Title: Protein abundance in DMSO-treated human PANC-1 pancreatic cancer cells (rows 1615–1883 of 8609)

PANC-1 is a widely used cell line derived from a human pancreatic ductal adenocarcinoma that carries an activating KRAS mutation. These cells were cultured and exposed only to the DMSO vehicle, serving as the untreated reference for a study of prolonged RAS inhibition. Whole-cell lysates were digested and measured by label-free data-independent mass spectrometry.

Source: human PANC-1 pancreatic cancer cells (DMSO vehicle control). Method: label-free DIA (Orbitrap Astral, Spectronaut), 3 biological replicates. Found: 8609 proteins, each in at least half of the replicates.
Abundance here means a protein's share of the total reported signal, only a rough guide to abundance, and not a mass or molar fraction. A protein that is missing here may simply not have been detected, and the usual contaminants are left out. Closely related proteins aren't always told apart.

MYO6 (Unconventional myosin-VI): 110 ppm; PCBD1 (Pterin-4-alpha-carbinolamine dehydratase): 110 ppm; USP10 (Ubiquitin carboxyl-terminal hydrolase 10): 110 ppm; EBNA1BP2 (Probable rRNA-processing protein EBP2): 110 ppm; WASHC2A (WASH complex subunit 2A): 110 ppm; KIDINS220 (Kinase D-interacting substrate of 220 kDa): 110 ppm; BCL10 (B-cell lymphoma/leukemia 10): 110 ppm; PRMT3 (Protein arginine N-methyltransferase 3): 110 ppm.
TOR1AIP2 (Torsin-1A-interacting protein 2): 110 ppm; SPAG9 (C-Jun-amino-terminal kinase-interacting protein 4): 110 ppm; GNPNAT1 (Glucosamine 6-phosphate N-acetyltransferase): 110 ppm; SAMD4B (Protein Smaug homolog 2): 110 ppm; LAMP1 (Lysosome-associated membrane glycoprotein 1): 110 ppm; HBS1L (HBS1-like protein): 110 ppm; NCAPH (Condensin complex subunit 2): 110 ppm; SAP30BP (SAP30-binding protein): 110 ppm.
CHCHD2 (Coiled-coil-helix-coiled-coil-helix domain-containing protein 2): 110 ppm; PRRC1 (Protein PRRC1): 110 ppm; PSMA2 (Proteasome subunit alpha type-2): 110 ppm; PRPF4 (U4/U6 small nuclear ribonucleoprotein Prp4): 110 ppm; CDK6 (Cyclin-dependent kinase 6): 110 ppm; OSBP (Oxysterol-binding protein 1): 110 ppm; DDX19A (ATP-dependent RNA helicase DDX19A): 110 ppm; SPCS3 (Signal peptidase complex subunit 3): 110 ppm.
DIAPH1 (Protein diaphanous homolog 1): 110 ppm; PSMD10 (26S proteasome non-ATPase regulatory subunit 10): 110 ppm; METAP1 (Methionine aminopeptidase 1): 110 ppm; PLOD1 (Procollagen-lysine,2-oxoglutarate 5-dioxygenase 1): 110 ppm; PHF5A (PHD finger-like domain-containing protein 5A): 110 ppm; NRBP1 (Nuclear receptor-binding protein): 110 ppm; PPIE (Peptidyl-prolyl cis-trans isomerase E): 110 ppm; ESYT2 (Extended synaptotagmin-2): 110 ppm.
CTSC (Dipeptidyl peptidase 1): 110 ppm; KMT2A (Histone-lysine N-methyltransferase 2A): 110 ppm; PTPN11 (Tyrosine-protein phosphatase non-receptor type 11): 110 ppm; SEC23B (Protein transport protein Sec23B): 110 ppm; LIN7C (Protein lin-7 homolog C): 110 ppm; NIBAN2 (Protein Niban 2): 110 ppm; LZIC (Protein LZIC): 110 ppm; CTR9 (RNA polymerase-associated protein CTR9 homolog): 110 ppm.
PES1 (Pescadillo homolog): 110 ppm; ECI1 (Enoyl-CoA delta isomerase 1, mitochondrial): 110 ppm; PAIP1 (Polyadenylate-binding protein-interacting protein 1): 110 ppm; TNPO3 (Transportin-3): 110 ppm; TTC1 (Tetratricopeptide repeat protein 1): 110 ppm; ILKAP (Integrin-linked kinase-associated serine/threonine phosphatase 2C): 110 ppm; SNRPGP15/SNRPG (Putative small nuclear ribonucleoprotein G-like protein 15): 110 ppm; MRPL17 (Large ribosomal subunit protein bL17m): 110 ppm.
CISD2 (CDGSH iron-sulfur domain-containing protein 2): 110 ppm; SDF2L1 (Stromal cell-derived factor 2-like protein 1): 110 ppm; SF3B6 (Splicing factor 3B subunit 6): 110 ppm; UBLCP1 (Ubiquitin-like domain-containing CTD phosphatase 1): 110 ppm; DCUN1D1 (DCN1-like protein 1): 110 ppm; ATP6V1B2 (V-type proton ATPase subunit B, brain isoform): 100 ppm; PPP2R1B (Serine/threonine-protein phosphatase 2A 65 kDa regulatory subunit A beta isoform): 100 ppm; DCTN3 (Dynactin subunit 3): 100 ppm.
NUDT2 (Bis(5'-nucleosyl)-tetraphosphatase [asymmetrical]): 100 ppm; UBAP2 (Ubiquitin-associated protein 2): 100 ppm; COPS3 (COP9 signalosome complex subunit 3): 100 ppm; TBCE (Tubulin-specific chaperone E): 100 ppm; CMBL (Carboxymethylenebutenolidase homolog): 100 ppm; SEPHS1 (Selenide, water dikinase 1): 100 ppm; ARF6 (ADP-ribosylation factor 6): 100 ppm; ZNF598 (E3 ubiquitin-protein ligase ZNF598): 100 ppm.
PADI2 (Protein-arginine deiminase type-2): 100 ppm; HEATR1 (HEAT repeat-containing protein 1): 100 ppm; GSTK1 (Glutathione S-transferase kappa 1): 100 ppm; SDCBP (Syntenin-1): 100 ppm; SLC35B2 (Adenosine 3'-phospho 5'-phosphosulfate transporter 1): 100 ppm; SEPTIN10 (Septin-10): 100 ppm; HLA-A (HLA class I histocompatibility antigen, A alpha chain): 100 ppm; ATP6V0D1 (V-type proton ATPase subunit d 1): 100 ppm.
CLPX (ATP-dependent clpX-like chaperone, mitochondrial): 100 ppm; TMEM106B (Transmembrane protein 106B): 100 ppm; UCHL3 (Ubiquitin carboxyl-terminal hydrolase isozyme L3): 100 ppm; ILK (Scaffold protein ILK): 100 ppm; FDX1 (Adrenodoxin, mitochondrial): 100 ppm; RNF114 (E3 ubiquitin-protein ligase RNF114): 100 ppm; OVCA2 (Esterase OVCA2): 100 ppm; TCERG1 (Transcription elongation regulator 1): 100 ppm.
PPP1CB (Serine/threonine-protein phosphatase PP1-beta catalytic subunit): 100 ppm; PSMG1 (Proteasome assembly chaperone 1): 100 ppm; NHP2 (H/ACA ribonucleoprotein complex subunit 2): 100 ppm; MRPL2 (Large ribosomal subunit protein uL2m): 100 ppm; UBA6 (Ubiquitin-like modifier-activating enzyme 6): 100 ppm; PCYT2 (Ethanolamine-phosphate cytidylyltransferase): 100 ppm; RBM4 (RNA-binding protein 4): 100 ppm; PPP5C (Serine/threonine-protein phosphatase 5): 100 ppm.
RO60 (RNA-binding protein RO60): 100 ppm; SNRPC (U1 small nuclear ribonucleoprotein C): 100 ppm; PLEKHG2 (Pleckstrin homology domain-containing family G member 2): 100 ppm; LYAR (Cell growth-regulating nucleolar protein): 100 ppm; IPO9 (Importin-9): 100 ppm; SLC25A11 (Mitochondrial 2-oxoglutarate/malate carrier protein): 100 ppm; OSTF1 (Osteoclast-stimulating factor 1): 100 ppm; AHCTF1 (Protein ELYS): 100 ppm.
PDLIM7 (PDZ and LIM domain protein 7): 100 ppm; MOB4 (MOB-like protein phocein): 100 ppm; PRKAA1 (5'-AMP-activated protein kinase catalytic subunit alpha-1): 100 ppm; SNRPD3 (Small nuclear ribonucleoprotein Sm D3): 100 ppm; HIKESHI (Protein Hikeshi): 100 ppm; MRPS7 (Small ribosomal subunit protein uS7m): 100 ppm; ECE1 (Endothelin-converting enzyme 1): 100 ppm; PDCD6 (Programmed cell death protein 6): 100 ppm.
CCDC124 (Coiled-coil domain-containing protein 124): 100 ppm; RAB18 (Ras-related protein Rab-18): 100 ppm; RNF181 (E3 ubiquitin-protein ligase RNF181): 100 ppm; MOGS (Mannosyl-oligosaccharide glucosidase): 100 ppm; EIF4A2 (Eukaryotic initiation factor 4A-II): 100 ppm; SERPINB1 (Leukocyte elastase inhibitor): 100 ppm; TSPAN13 (Tetraspanin-13): 100 ppm; PPID (Peptidyl-prolyl cis-trans isomerase D): 100 ppm.
PHAX (Phosphorylated adapter RNA export protein): 100 ppm; EIF2AK2 (Interferon-induced, double-stranded RNA-activated protein kinase): 100 ppm; UBFD1 (Ubiquitin domain-containing protein UBFD1): 100 ppm; SPCS2 (Signal peptidase complex subunit 2): 100 ppm; COMT (Catechol O-methyltransferase): 100 ppm; SYPL1 (Synaptophysin-like protein 1): 100 ppm; ADPGK (ADP-dependent glucokinase): 100 ppm; HSD17B4 (Peroxisomal multifunctional enzyme type 2): 100 ppm.
PHPT1 (14 kDa phosphohistidine phosphatase): 100 ppm; CAB39 (Calcium-binding protein 39): 100 ppm; HCCS (Holocytochrome c-type synthase): 100 ppm; SLK (STE20-like serine/threonine-protein kinase): 100 ppm; RHPN2 (Rhophilin-2): 100 ppm; SEC16A (Protein transport protein Sec16A): 100 ppm; POLR2B (DNA-directed RNA polymerase II subunit RPB2): 100 ppm; STX7 (Syntaxin-7): 100 ppm.
TIGAR (Fructose-2,6-bisphosphatase TIGAR): 100 ppm; ATG3 (Ubiquitin-like-conjugating enzyme ATG3): 99 ppm; RPAP3 (RNA polymerase II-associated protein 3): 99 ppm; IK (Protein Red): 99 ppm; PGLS (6-phosphogluconolactonase): 99 ppm; TAF15 (TATA-binding protein-associated factor 2N): 99 ppm; PRDM16 (Histone-lysine N-methyltransferase PRDM16): 99 ppm; DNPH1 (5-hydroxymethyl-dUMP N-hydrolase): 99 ppm.
ATP1B1 (Sodium/potassium-transporting ATPase subunit beta-1): 99 ppm; IST1 (IST1 homolog): 99 ppm; SERPINE1 (Plasminogen activator inhibitor 1): 99 ppm; AP3M1 (AP-3 complex subunit mu-1): 99 ppm; ACADSB (Short/branched chain specific acyl-CoA dehydrogenase, mitochondrial): 99 ppm; ARHGAP17 (Rho GTPase-activating protein 17): 98 ppm; VPS18 (Vacuolar protein sorting-associated protein 18 homolog): 98 ppm; NUP37 (Nucleoporin Nup37): 98 ppm.
ARL8A (ADP-ribosylation factor-like protein 8A): 98 ppm; SMARCB1 (SWI/SNF-related matrix-associated actin-dependent regulator of chromatin subfamily B member 1): 98 ppm; RAVER1 (Ribonucleoprotein PTB-binding 1): 98 ppm; PSMB4 (Proteasome subunit beta type-4): 98 ppm; DARS2 (Aspartate--tRNA ligase, mitochondrial): 98 ppm; GCLC (Glutamate--cysteine ligase catalytic subunit): 98 ppm; CLIP2 (CAP-Gly domain-containing linker protein 2): 98 ppm; HDGFL2 (Hepatoma-derived growth factor-related protein 2): 98 ppm.
NUP205 (Nuclear pore complex protein Nup205): 98 ppm; SEC11A (Signal peptidase complex catalytic subunit SEC11A): 98 ppm; WDR3 (WD repeat-containing protein 3): 97 ppm; DR1 (Protein Dr1): 97 ppm; TSG101 (Tumor susceptibility gene 101 protein): 97 ppm; PAF1 (RNA polymerase II-associated factor 1 homolog): 97 ppm; HDDC2 (5'-deoxynucleotidase HDDC2): 97 ppm; ABR (Active breakpoint cluster region-related protein): 97 ppm.
DYNLT1 (Dynein light chain Tctex-type 1): 97 ppm; CD81 (CD81 antigen): 97 ppm; CDK5RAP3 (CDK5 regulatory subunit-associated protein 3): 97 ppm; ECD (Protein ecdysoneless homolog): 97 ppm; DDX60 (Probable ATP-dependent RNA helicase DDX60): 96 ppm; GRPEL2 (GrpE protein homolog 2, mitochondrial): 96 ppm; SNX5 (Sorting nexin-5): 96 ppm; HSP90AB4P (Putative heat shock protein HSP 90-beta 4): 96 ppm.
FOSL1 (Fos-related antigen 1): 96 ppm; PPP1R12A (Protein phosphatase 1 regulatory subunit 12A): 96 ppm; RBM42 (RNA-binding protein 42): 96 ppm; DDX18 (ATP-dependent RNA helicase DDX18): 96 ppm; SRSF4 (Serine/arginine-rich splicing factor 4): 96 ppm; NUP133 (Nuclear pore complex protein Nup133): 96 ppm; CLINT1 (Clathrin interactor 1): 96 ppm; AGFG1 (Arf-GAP domain and FG repeat-containing protein 1): 96 ppm.
PPP4R2 (Serine/threonine-protein phosphatase 4 regulatory subunit 2): 96 ppm; MDC1 (Mediator of DNA damage checkpoint protein 1): 95 ppm; NDUFA10 (NADH dehydrogenase [ubiquinone] 1 alpha subcomplex subunit 10, mitochondrial): 95 ppm; MORF4L2 (Mortality factor 4-like protein 2): 95 ppm; RTCA (RNA 3'-terminal phosphate cyclase): 95 ppm; IDH3B (Isocitrate dehydrogenase [NAD] subunit beta, mitochondrial): 95 ppm; PPP6C (Serine/threonine-protein phosphatase 6 catalytic subunit): 95 ppm; FAF1 (FAS-associated factor 1): 95 ppm.
NDUFA2 (NADH dehydrogenase [ubiquinone] 1 alpha subcomplex subunit 2): 95 ppm; OSBPL9 (Oxysterol-binding protein-related protein 9): 95 ppm; UBE3A (Ubiquitin-protein ligase E3A): 95 ppm; CUL5 (Cullin-5): 95 ppm; ACIN1 (Apoptotic chromatin condensation inducer in the nucleus): 95 ppm; KPNA1 (Importin subunit alpha-5): 95 ppm; USP3 (Ubiquitin carboxyl-terminal hydrolase 3): 95 ppm; EXOC3 (Exocyst complex component 3): 95 ppm.
TMEM131 (Transmembrane protein 131): 95 ppm; STUB1 (E3 ubiquitin-protein ligase CHIP): 95 ppm; ACOT1 (Acyl-coenzyme A thioesterase 1): 95 ppm; CD99 (CD99 antigen): 95 ppm; SRPK1 (SRSF protein kinase 1): 95 ppm; PEF1 (Peflin): 94 ppm; PICALM (Phosphatidylinositol-binding clathrin assembly protein): 94 ppm; RPF2 (Ribosome production factor 2 homolog): 94 ppm.
MAP2K2 (Dual specificity mitogen-activated protein kinase kinase 2): 94 ppm; MRPS5 (Small ribosomal subunit protein uS5m): 94 ppm; NUBP1 (Cytosolic Fe-S cluster assembly factor NUBP1): 94 ppm; EXOSC9 (Exosome complex component RRP45): 94 ppm; ITGAV (Integrin alpha-V): 94 ppm; DHPS (Deoxyhypusine synthase): 94 ppm; UBE2D1 (Ubiquitin-conjugating enzyme E2 D1): 94 ppm; ARPP19 (cAMP-regulated phosphoprotein 19): 94 ppm.
EGFR (Epidermal growth factor receptor): 94 ppm; DECR2 (Peroxisomal 2,4-dienoyl-CoA reductase [(3E)-enoyl-CoA-producing]): 93 ppm; AAMP (Angio-associated migratory cell protein): 93 ppm; NCBP1 (Nuclear cap-binding protein subunit 1): 93 ppm; PRPF3 (U4/U6 small nuclear ribonucleoprotein Prp3): 93 ppm; ATP5F1E/ATP5F1EP2 (ATP synthase F(1) complex subunit epsilon, mitochondrial): 93 ppm; SMAD3 (Mothers against decapentaplegic homolog 3): 93 ppm; LSM7 (U6 snRNA-associated Sm-like protein LSm7): 93 ppm.
LARP4 (La-related protein 4): 93 ppm; IMMT (MICOS complex subunit MIC60): 93 ppm; CDCP1 (CUB domain-containing protein 1): 93 ppm; SF3B4 (Splicing factor 3B subunit 4): 93 ppm; GNG10 (Guanine nucleotide-binding protein G(I)/G(S)/G(O) subunit gamma-10): 93 ppm; STAT5A (Signal transducer and activator of transcription 5A): 93 ppm; MRPL43 (Large ribosomal subunit protein mL43): 93 ppm; ACTBL2 (Beta-actin-like protein 2): 93 ppm.
ITGA3 (Integrin alpha-3): 92 ppm; RIC8A (Chaperone Ric-8A): 92 ppm; GBF1 (Golgi-specific brefeldin A-resistance guanine nucleotide exchange factor 1): 92 ppm; ATP6AP2 (Renin receptor): 92 ppm; UCK2 (Uridine-cytidine kinase 2): 92 ppm; TRMT1 (tRNA (guanine(26)-N(2))-dimethyltransferase): 92 ppm; MAGED2 (Melanoma-associated antigen D2): 92 ppm; LBR (Delta(14)-sterol reductase LBR): 92 ppm.
IMUP (Immortalization up-regulated protein): 92 ppm; EPS8L2 (Epidermal growth factor receptor kinase substrate 8-like protein 2): 92 ppm; GMPPA (Mannose-1-phosphate guanylyltransferase regulatory subunit alpha): 92 ppm; SRP19 (Signal recognition particle 19 kDa protein): 92 ppm; MPI (Mannose-6-phosphate isomerase): 92 ppm; DPP9 (Dipeptidyl peptidase 9): 92 ppm; NCK1 (SH2/SH3 adapter protein NCK1): 91 ppm; TIMM13 (Mitochondrial import inner membrane translocase subunit Tim13): 91 ppm.
NUP107 (Nuclear pore complex protein Nup107): 91 ppm; KIFBP (KIF-binding protein): 91 ppm; GOLGA3 (Golgin subfamily A member 3): 91 ppm; RGPD5 (RANBP2-like and GRIP domain-containing protein 5/6): 91 ppm; MRPL45 (Large ribosomal subunit protein mL45): 91 ppm; RWDD1 (RWD domain-containing protein 1): 91 ppm; TUBB2B (Tubulin beta-2B chain): 91 ppm; FAM50A (Protein FAM50A): 91 ppm.
DCTN1 (Dynactin subunit 1): 91 ppm; CHMP5 (Charged multivesicular body protein 5): 91 ppm; PRKAR2A (cAMP-dependent protein kinase type II-alpha regulatory subunit): 91 ppm; RPP25 (Ribonuclease P protein subunit p25): 91 ppm; KIF27 (Kinesin-like protein KIF27): 91 ppm; MRPS23 (Small ribosomal subunit protein mS23): 91 ppm; PIP4K2C (Phosphatidylinositol 5-phosphate 4-kinase type-2 gamma): 91 ppm; RALB (Ras-related protein Ral-B): 91 ppm.
PYM1 (Partner of Y14 and mago): 91 ppm; RER1 (Protein RER1): 91 ppm; THG1L (Probable tRNA(His) guanylyltransferase): 91 ppm; DNAJC7 (DnaJ homolog subfamily C member 7): 90 ppm; PSMG2 (Proteasome assembly chaperone 2): 90 ppm; PAWR (PRKC apoptosis WT1 regulator protein): 90 ppm; SLC25A1 (Tricarboxylate transport protein, mitochondrial): 90 ppm; UQCRC2 (Cytochrome b-c1 complex subunit 2, mitochondrial): 90 ppm.
ATP6V1G1 (V-type proton ATPase subunit G 1): 90 ppm; GRWD1 (Glutamate-rich WD repeat-containing protein 1): 90 ppm; DMAP1 (DNA methyltransferase 1-associated protein 1): 90 ppm; ADI1 (Acireductone dioxygenase): 90 ppm; TMED4 (Transmembrane emp24 domain-containing protein 4): 90 ppm.